## guaD – Guanine deaminase, Escherichia coli

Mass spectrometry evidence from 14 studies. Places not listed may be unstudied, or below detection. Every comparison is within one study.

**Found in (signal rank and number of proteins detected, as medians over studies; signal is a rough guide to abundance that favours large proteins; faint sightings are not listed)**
- biofilm: rank 990 of 1800 (1 study)
- cultured cells (Escherichia coli with Piromyces finnis): rank 990 of 1600 (1 study)
- cultured cells: rank 1200 of 2200 (9 studies, middle half 1100 to 1300)

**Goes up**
- Escherichia coli clinical strain MS14387 cells | human serum vs RPMI medium, 2 h | 1.7x (n=6)
- Escherichia coli ATCC 25922 cells grown in LB to early stationary phase | corramycin (0.125x MIC) vs DMSO | 1.5x (n=4)
- soluble fraction of E. coli delta metC cells grown in minimal medium to stationary phase | Resc4 expression vs natural metC expression | 1.7x (n=3)

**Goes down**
- Escherichia coli W3110 Δrha cells carrying a rhamnose-inducible expression vector, grown in LB | periplasmic hGH production (Hbp signal peptide) vs empty vector | quantified only in empty vector (n=3)